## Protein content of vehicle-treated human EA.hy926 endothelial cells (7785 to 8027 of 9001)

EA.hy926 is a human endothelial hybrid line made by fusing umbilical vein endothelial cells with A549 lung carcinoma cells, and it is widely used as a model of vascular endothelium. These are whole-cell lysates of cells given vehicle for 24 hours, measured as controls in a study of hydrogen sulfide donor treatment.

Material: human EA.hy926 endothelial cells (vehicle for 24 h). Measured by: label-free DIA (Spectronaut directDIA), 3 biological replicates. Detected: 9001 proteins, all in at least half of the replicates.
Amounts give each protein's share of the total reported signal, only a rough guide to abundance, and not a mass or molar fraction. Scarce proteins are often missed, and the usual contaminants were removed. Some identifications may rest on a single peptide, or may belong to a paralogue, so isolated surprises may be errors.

| Gene name | Description | Share (ppm) | Found in |
| --- | --- | --- | --- |
| FAM13A | Protein FAM13A | 3.6 | 3/3 |
| THSD4 | Thrombospondin type-1 domain-containing protein 4 | 3.6 | 3/3 |
| DAXX | Death domain-associated protein 6 | 3.6 | 3/3 |
| B4DKV5 | cDNA FLJ55614 | 3.6 | 3/3 |
| POLE3 | DNA polymerase epsilon subunit 3 | 3.6 | 3/3 |
| SLC36A4 | Neutral amino acid uniporter 4 | 3.6 | 3/3 |
| TTC39C | Tetratricopeptide repeat protein 39C | 3.6 | 3/3 |
| ELMO1 | Engulfment and cell motility protein 1 | 3.6 | 3/3 |
| STMN3 | Stathmin-3 | 3.6 | 3/3 |
| MGAT4A | Alpha-1,3-mannosyl-glycoprotein 4-beta-N-acetylglucosaminyltransferase A | 3.6 | 3/3 |
| MYBL2 | Myb-related protein B | 3.6 | 3/3 |
| FBXL6 | F-box/LRR-repeat protein 6 | 3.6 | 3/3 |
| RMND5A | E3 ubiquitin-protein transferase RMND5A | 3.6 | 3/3 |
| LYRM1 | LYR motif-containing protein 1 | 3.6 | 3/3 |
| CITED4 | Cbp/p300-interacting transactivator 4 | 3.6 | 3/3 |
| TCF19 | Transcription factor 19 | 3.6 | 3/3 |
| SNUPN | Snurportin-1 | 3.6 | 3/3 |
| HEL-S-272 | Phosphoglycerate kinase | 3.6 | 3/3 |
| ZBTB17 | Zinc finger and BTB domain-containing protein 17 | 3.6 | 3/3 |
| EFR3B | Protein EFR3 homolog B | 3.6 | 3/3 |
| DKFZp781L0540 | Uncharacterized protein DKFZp781L0540 | 3.6 | 3/3 |
| CDCA3 | Cell division cycle-associated protein 3 | 3.6 | 3/3 |
| CRACR2A | EF-hand calcium-binding domain-containing protein 4B | 3.6 | 3/3 |
| NEXN | Nexilin | 3.6 | 3/3 |
| SLC10A3 | P3 protein | 3.6 | 3/3 |
| ZNF564 | Zinc finger protein 564 | 3.6 | 3/3 |
| NXPE3 | NXPE family member 3 | 3.6 | 3/3 |
| TAF8 | Transcription initiation factor TFIID subunit 8 | 3.6 | 3/3 |
| MAST4 | Microtubule-associated serine/threonine-protein kinase 4 | 3.6 | 3/3 |
| SAMSN1 | SAM domain-containing protein SAMSN-1 | 3.6 | 3/3 |
| PLEKHG5 | Pleckstrin homology domain-containing family G member 5 | 3.6 | 3/3 |
| PCNX1 | Pecanex-like protein 1 | 3.6 | 3/3 |
| ZBED4 | Zinc finger BED domain-containing protein 4 | 3.6 | 3/3 |
| TASP1 | Threonine aspartase 1 | 3.6 | 3/3 |
| PKLR | Pyruvate kinase PKLR | 3.6 | 3/3 |
| FAM185A | Protein FAM185A | 3.6 | 3/3 |
| SLC25A53 | Solute carrier family 25 member 53 | 3.6 | 3/3 |
| DMD | Dystrophin | 3.6 | 3/3 |
| YEATS4 | YEATS domain-containing protein 4 | 3.6 | 3/3 |
| C2CD2 | C2 domain-containing protein 2 | 3.5 | 3/3 |
| FAM200C | Protein FAM200C | 3.5 | 3/3 |
| BCL9 | B-cell CLL/lymphoma 9 protein | 3.5 | 3/3 |
| CCDC28A | Coiled-coil domain-containing protein 28A | 3.5 | 3/3 |
| TMEM63A | Mechanosensitive cation channel TMEM63A | 3.5 | 3/3 |
| ZFYVE27 | Protrudin | 3.5 | 3/3 |
| AP4B1 | AP-4 complex subunit beta-1 | 3.5 | 3/3 |
| LCORL | Ligand-dependent nuclear receptor corepressor-like protein | 3.5 | 3/3 |
| VGLL3 | Transcription cofactor vestigial-like protein 3 | 3.5 | 3/3 |
| SPATA18 | Mitochondria-eating protein | 3.5 | 3/3 |
| Q0PNF2 | Stabilin-1 | 3.5 | 3/3 |
| ZNF557 | Zinc finger protein 557 | 3.5 | 3/3 |
| AR | Androgen receptor | 3.5 | 3/3 |
| IFRD1 | Interferon-related developmental regulator 1 | 3.5 | 3/3 |
| LGALS3BP | Galectin-3-binding protein | 3.5 | 3/3 |
| APPBP2 | Amyloid protein-binding protein 2 | 3.5 | 3/3 |
| ITPKA | Inositol-trisphosphate 3-kinase A | 3.5 | 3/3 |
| TMEM132A | Transmembrane protein 132A | 3.5 | 3/3 |
| RBL2 | Retinoblastoma-like protein 2 | 3.5 | 3/3 |
| PRKCE | Protein kinase C epsilon type | 3.5 | 3/3 |
| DTX2 | Probable E3 ubiquitin-protein ligase DTX2 | 3.5 | 3/3 |
| INPP5B | Type II inositol 1,4,5-trisphosphate 5-phosphatase | 3.5 | 3/3 |
| FOXO1 | Forkhead box protein O1 | 3.5 | 3/3 |
| KANK3 | KN motif and ankyrin repeat domain-containing protein 3 | 3.5 | 3/3 |
| RAD51D | DNA repair protein RAD51 homolog 4 | 3.5 | 3/3 |
| TARS3 | Threonine--tRNA ligase 2, cytoplasmic | 3.5 | 3/3 |
| IPMK | Inositol polyphosphate multikinase | 3.5 | 3/3 |
| BRF1 | Transcription factor IIIB 90 kDa subunit | 3.5 | 3/3 |
| SEMA3D | Semaphorin-3D | 3.5 | 3/3 |
| PKP4 | Plakophilin-4 | 3.5 | 3/3 |
| SP3 | Transcription factor Sp3 | 3.5 | 3/3 |
| EP400P1 | Putative EP400-like protein | 3.5 | 3/3 |
| RERE | Arginine-glutamic acid dipeptide repeats protein | 3.5 | 3/3 |
| PLCXD1 | PI-PLC X domain-containing protein 1 | 3.5 | 3/3 |
| HPS4 | BLOC-3 complex member HPS4 | 3.5 | 3/3 |
| NR3C2 | Mineralocorticoid receptor | 3.5 | 3/3 |
| CDKN2C | Cyclin-dependent kinase 4 inhibitor C | 3.5 | 3/3 |
| ZNF280D | Zinc finger protein 280D | 3.5 | 3/3 |
| MAGEA1 | Melanoma-associated antigen 1 | 3.5 | 3/3 |
| MICALL2 | MICAL-like protein 2 | 3.5 | 3/3 |
| STK39 | non-specific serine/threonine protein kinase | 3.5 | 3/3 |
| TMCC3 | Transmembrane and coiled-coil domain protein 3 | 3.5 | 3/3 |
| ROBO3 | Roundabout homolog 3 | 3.4 | 3/3 |
| PHTF1 | Protein PHTF1 | 3.4 | 3/3 |
| WDR72 | WD repeat-containing protein 72 | 3.4 | 3/3 |
| HDAC8 | Histone deacetylase 8 | 3.4 | 3/3 |
| MAST3 | Microtubule-associated serine/threonine-protein kinase 3 | 3.4 | 3/3 |
| ZNRF1 | E3 ubiquitin-protein ligase ZNRF1 | 3.4 | 3/3 |
| SORCS1 | VPS10 domain-containing receptor SorCS1 | 3.4 | 2/3 |
| TTC8 | Tetratricopeptide repeat domain 8 | 3.4 | 3/3 |
| TYW3 | tRNA wybutosine-synthesizing protein 3 homolog | 3.4 | 3/3 |
| TCN2 | Transcobalamin-2 | 3.4 | 3/3 |
| NCF2 | Neutrophil cytosol factor 2 | 3.4 | 3/3 |
| HOXC9 | Homeobox protein Hox-C9 | 3.4 | 3/3 |
| HMGCR | 3-hydroxy-3-methylglutaryl-coenzyme A reductase | 3.4 | 3/3 |
| B3GNTL1 | Queuosine-tRNA galactosyltransferase | 3.4 | 3/3 |
| CEBPZOS | Protein CEBPZOS | 3.4 | 2/3 |
| FAM135A | Protein FAM135A | 3.4 | 3/3 |
| UBE2G2 | Ubiquitin-conjugating enzyme E2 G2 | 3.4 | 3/3 |
| TAF1B | TATA box-binding protein-associated factor RNA polymerase I subunit B | 3.4 | 3/3 |
| PXK | PX domain-containing protein kinase-like protein | 3.4 | 3/3 |
| LIMD2 | LIM domain-containing protein 2 | 3.4 | 3/3 |
| CBY1 | Protein chibby homolog 1 | 3.4 | 3/3 |
| C18orf32 | UPF0729 protein C18orf32 | 3.4 | 3/3 |
| ZDHHC2 | Palmitoyltransferase ZDHHC2 | 3.4 | 3/3 |
| TSKU | Tsukushi | 3.4 | 3/3 |
| KLC4 | Kinesin light chain 4 | 3.4 | 3/3 |
| ADCK2 | Uncharacterized aarF domain-containing protein kinase 2 | 3.4 | 3/3 |
| ZDHHC21 | Palmitoyltransferase ZDHHC21 | 3.4 | 3/3 |
| PIK3C2B | Phosphatidylinositol 4-phosphate 3-kinase C2 domain-containing subunit beta | 3.4 | 3/3 |
| ERAP2 | Endoplasmic reticulum aminopeptidase 2 | 3.4 | 3/3 |
| USP38 | Ubiquitin carboxyl-terminal hydrolase 38 | 3.4 | 3/3 |
| B7Z3Y2 | Prenylcysteine oxidase 1 | 3.4 | 3/3 |
| CCNE1 | G1/S-specific cyclin-E1 | 3.4 | 3/3 |
| LIPE | Hormone-sensitive lipase | 3.4 | 3/3 |
| KRBOX4 | KRAB domain-containing protein 4 | 3.4 | 3/3 |
| RHEBL1 | GTPase RhebL1 | 3.4 | 3/3 |
| WAS | Actin nucleation-promoting factor WAS | 3.4 | 3/3 |
| COL9A3 | Collagen alpha-3(IX) chain | 3.4 | 3/3 |
| NOS1AP | Carboxyl-terminal PDZ ligand of neuronal nitric oxide synthase protein | 3.4 | 3/3 |
| DALRD3 | DALR anticodon-binding domain-containing protein 3 | 3.4 | 3/3 |
| TRNAU1AP | tRNA selenocysteine 1-associated protein 1 | 3.4 | 3/3 |
| SUV39H2 | Histone-lysine N-methyltransferase SUV39H2 | 3.4 | 3/3 |
| SLC39A3 | Zinc transporter ZIP3 | 3.4 | 3/3 |
| USP27X | Ubiquitin carboxyl-terminal hydrolase 27 | 3.4 | 3/3 |
| ZNF777 | Zinc finger protein 777 | 3.4 | 3/3 |
| MOSPD3 | Motile sperm domain-containing protein 3 | 3.3 | 3/3 |
| ZFTA | Zinc finger translocation-associated protein | 3.3 | 3/3 |
| CTSS | Cathepsin S | 3.3 | 3/3 |
| NLGN4X/NLGN4Y | Neuroligin-4, X-linked | 3.3 | 3/3 |
| PDE8A | High affinity cAMP-specific and IBMX-insensitive 3',5'-cyclic phosphodiesterase 8A | 3.3 | 3/3 |
| RAB11FIP2 | Rab11 family-interacting protein 2 | 3.3 | 3/3 |
| RCBTB2 | RCC1 and BTB domain-containing protein 2 | 3.3 | 3/3 |
| TRAF3IP2 | E3 ubiquitin ligase TRAF3IP2 | 3.3 | 3/3 |
| MTFR1L | Mitochondrial fission regulator 1-like | 3.3 | 3/3 |
| ZNF174 | Zinc finger protein 174 | 3.3 | 3/3 |
| COX3 | Cytochrome c oxidase subunit 3 | 3.3 | 3/3 |
| DHRS13 | Dehydrogenase/reductase SDR family member 13 | 3.3 | 2/3 |
| FRMD4B | FERM domain-containing protein 4B | 3.3 | 3/3 |
| HSPA6 | Heat shock 70 kDa protein 6 | 3.3 | 2/3 |
| FAM76A | Protein FAM76A | 3.3 | 3/3 |
| ATP13A2 | Polyamine-transporting ATPase 13A2 | 3.3 | 3/3 |
| SLC7A6 | Y+L amino acid transporter 2 | 3.3 | 3/3 |
| SLC1A4 | Neutral amino acid transporter A | 3.3 | 3/3 |
| LTO1 | Protein LTO1 homolog | 3.3 | 3/3 |
| ESCO1 | N-acetyltransferase ESCO1 | 3.3 | 3/3 |
| SHROOM1 | Protein Shroom1 | 3.3 | 3/3 |
| TMEM187 | Transmembrane protein 187 | 3.3 | 3/3 |
| TRERF1 | Transcriptional-regulating factor 1 | 3.3 | 3/3 |
| GNAI1 | Guanine nucleotide-binding protein G(i) subunit alpha-1 | 3.3 | 3/3 |
| LRP12 | Low-density lipoprotein receptor-related protein 12 | 3.3 | 3/3 |
| SIX5 | Homeobox protein SIX5 | 3.3 | 3/3 |
| PARD6B | Partitioning defective 6 homolog beta | 3.3 | 3/3 |
| RAB28 | Ras-related protein Rab-28 | 3.3 | 3/3 |
| SFR1 | Swi5-dependent recombination DNA repair protein 1 homolog | 3.3 | 3/3 |
| KAT6A | Histone acetyltransferase KAT6A | 3.3 | 3/3 |
| DVL3 | Segment polarity protein dishevelled homolog DVL-3 | 3.3 | 3/3 |
| TUFT1 | Tuftelin | 3.3 | 3/3 |
| FBXO45 | F-box/SPRY domain-containing protein 1 | 3.3 | 3/3 |
| FBXW2 | F-box/WD repeat-containing protein 2 | 3.3 | 3/3 |
| KMT5B | Histone-lysine N-methyltransferase KMT5B | 3.3 | 3/3 |
| GMPR | GMP reductase 1 | 3.3 | 3/3 |
| AGAP1 | Arf-GAP with GTPase, ANK repeat and PH domain-containing protein 1 | 3.3 | 3/3 |
| SPIN4 | Spindlin-4 | 3.3 | 3/3 |
| SIDT2 | SID1 transmembrane family member 2 | 3.3 | 3/3 |
| SPIDR | DNA repair-scaffolding protein | 3.3 | 3/3 |
| REV3L | DNA polymerase zeta catalytic subunit | 3.2 | 3/3 |
| MAST2 | Microtubule-associated serine/threonine-protein kinase 2 | 3.2 | 3/3 |
| ZNF587B | Zinc finger protein 587B | 3.2 | 3/3 |
| B4DP06 | Bifunctional purine biosynthesis protein ATIC | 3.2 | 3/3 |
| ZZZ3 | ZZ-type zinc finger-containing protein 3 | 3.2 | 3/3 |
| CARD6 | Caspase recruitment domain-containing protein 6 | 3.2 | 3/3 |
| ZSWIM6 | Zinc finger SWIM domain-containing protein 6 | 3.2 | 3/3 |
| TSPAN10 | Tetraspanin-10 | 3.2 | 3/3 |
| A4UCS9 | Fructose-bisphosphate aldolase | 3.2 | 3/3 |
| PRXL2C | Peroxiredoxin-like 2C | 3.2 | 3/3 |
| STS | Steryl-sulfatase | 3.2 | 3/3 |
| APC | Adenomatous polyposis coli protein | 3.2 | 3/3 |
| CPB2 | Carboxypeptidase B2 | 3.2 | 3/3 |
| ZDHHC7 | Palmitoyltransferase ZDHHC7 | 3.2 | 2/3 |
| SLC47A1 | Multidrug and toxin extrusion protein 1 | 3.2 | 3/3 |
| PPP2R3A | Serine/threonine-protein phosphatase 2A regulatory subunit B'' subunit alpha | 3.2 | 3/3 |
| CNTROB | Centrobin | 3.2 | 3/3 |
| MAML1 | Mastermind-like protein 1 | 3.2 | 3/3 |
| ZNF516 | Zinc finger protein 516 | 3.2 | 3/3 |
| B4DZC9 | non-specific serine/threonine protein kinase | 3.2 | 3/3 |
| WHAMM | WASP homolog-associated protein with actin, membranes and microtubules | 3.2 | 3/3 |
| CDT1 | DNA replication factor Cdt1 | 3.2 | 3/3 |
| TEAD4 | Transcriptional enhancer factor TEF-3 | 3.2 | 3/3 |
| RUSC2 | AP-4 complex accessory subunit RUSC2 | 3.2 | 3/3 |
| RND3 | Rho-related GTP-binding protein RhoE | 3.2 | 3/3 |
| ZRSR2 | U2 small nuclear ribonucleoprotein auxiliary factor 35 kDa subunit-related protein 2 | 3.2 | 3/3 |
| SMYD2 | N-lysine methyltransferase SMYD2 | 3.2 | 3/3 |
| CRY1 | Cryptochrome-1 | 3.2 | 3/3 |
| PUSL1 | tRNA pseudouridine synthase-like 1 | 3.2 | 3/3 |
| ABCA2 | ATP-binding cassette sub-family A member 2 | 3.2 | 3/3 |
| ZBTB45 | Zinc finger and BTB domain-containing protein 45 | 3.2 | 3/3 |
| FMO3 | Flavin-containing monooxygenase 3 | 3.2 | 3/3 |
| TCHP | Trichoplein keratin filament-binding protein | 3.2 | 3/3 |
| LCMT2 | tRNA wybutosine-synthesizing protein 4 | 3.2 | 3/3 |
| TPCN2 | Two pore channel protein 2 | 3.2 | 3/3 |
| AHDC1 | Transcription factor Gibbin | 3.2 | 3/3 |
| SIK2 | Serine/threonine-protein kinase SIK2 | 3.2 | 3/3 |
| ERI3 | ERI1 exoribonuclease 3 | 3.2 | 3/3 |
| KIF7 | Kinesin-like protein KIF7 | 3.2 | 3/3 |
| RBM48 | RNA-binding protein 48 | 3.2 | 3/3 |
| DCAF5 | DDB1- and CUL4-associated factor 5 | 3.2 | 3/3 |
| TMEM200A | Transmembrane protein 200A | 3.2 | 3/3 |
| ARL8A | ADP-ribosylation factor-like protein 8A | 3.2 | 3/3 |
| CZIB | CXXC motif containing zinc binding protein | 3.2 | 3/3 |
| BCLAF3 | BCLAF1 and THRAP3 family member 3 | 3.2 | 3/3 |
| CENPO | Centromere protein O | 3.2 | 3/3 |
| IRF7 | Interferon regulatory factor 7 | 3.2 | 3/3 |
| PTPN13 | Tyrosine-protein phosphatase non-receptor type 13 | 3.2 | 3/3 |
| RFWD3 | E3 ubiquitin-protein ligase RFWD3 | 3.2 | 3/3 |
| SLF1 | SMC5-SMC6 complex localization factor protein 1 | 3.2 | 3/3 |
| PPP1R12B | Protein phosphatase 1 regulatory subunit 12B | 3.2 | 3/3 |
| MBNL2 | Muscleblind-like protein 2 | 3.2 | 3/3 |
| ZNF670 | Zinc finger protein 670 | 3.2 | 3/3 |
| IER2 | Immediate early response gene 2 protein | 3.1 | 3/3 |
| DENND2B | DENN domain-containing protein 2B | 3.1 | 3/3 |
| DKFZp564G092 | Uncharacterized protein DKFZp564G092 | 3.1 | 3/3 |
| LRRC28 | Leucine-rich repeat-containing protein 28 | 3.1 | 3/3 |
| ZNF696 | Zinc finger protein 696 | 3.1 | 3/3 |
| SLC25A30 | Kidney mitochondrial carrier protein 1 | 3.1 | 3/3 |
| CGRRF1 | Cell growth regulator with RING finger domain protein 1 | 3.1 | 3/3 |
| CPTP | Ceramide-1-phosphate transfer protein | 3.1 | 3/3 |
| PSD3 | PH and SEC7 domain-containing protein 3 | 3.1 | 3/3 |
| ANK3 | Ankyrin-3 | 3.1 | 3/3 |
| ZFYVE9 | Zinc finger FYVE domain-containing protein 9 | 3.1 | 3/3 |
| SLC25A40 | Mitochondrial glutathione transporter SLC25A40 | 3.1 | 3/3 |
| GRAMD1B | Protein Aster-B | 3.1 | 3/3 |
| ZNF317 | Zinc finger protein 317 | 3.1 | 3/3 |
| RPGR | Retinitis pigmentosa GTPase regulator isoform 2 | 3.1 | 3/3 |
| TTL | Tubulin--tyrosine ligase | 3.1 | 3/3 |
| FMN2 | Formin-2 | 3.1 | 3/3 |
| B2RDJ7 | Gephyrin | 3.1 | 3/3 |
| PLEKHA7 | Pleckstrin homology domain-containing family A member 7 | 3.1 | 3/3 |
| ZNF688 | Zinc finger protein 688 | 3.1 | 3/3 |
| TARBP1 | tRNA (guanosine(18)-2'-O)-methyltransferase TARBP1 | 3.1 | 3/3 |
| PXMP3 | Peroxisome biogenesis factor 2 | 3.1 | 3/3 |
| FDX1 | Adrenodoxin, mitochondrial | 3.1 | 3/3 |
| KDM2B | Lysine-specific demethylase 2B | 3.1 | 3/3 |
| ASRGL1 | Isoaspartyl peptidase/L-asparaginase | 3.1 | 3/3 |